Title: Rhodotorula toruloides RHTO_07695 – Hit-like protein involved in cell-cycle regulation [M7WYA7]

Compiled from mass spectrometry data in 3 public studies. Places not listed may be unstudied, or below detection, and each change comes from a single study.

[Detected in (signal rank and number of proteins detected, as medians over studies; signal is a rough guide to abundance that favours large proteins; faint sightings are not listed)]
cultured cells — rank 560 of 2800 (3 studies, 530 to 840)

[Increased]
xylose vs glucose as sole carbon source — Rhodotorula toruloides CBS 14 cells grown in batch bioreactor cultures under nitrogen limitation — 2× (n=3)
120 h stationary phase vs 48 h exponential phase — Rhodotorula toruloides cells grown on xylose in batch bioreactors — 1.7× (n=3)
168 h late stationary phase vs 48 h exponential phase — Rhodotorula toruloides cells grown on xylose in batch bioreactors — 1.6× (n=3)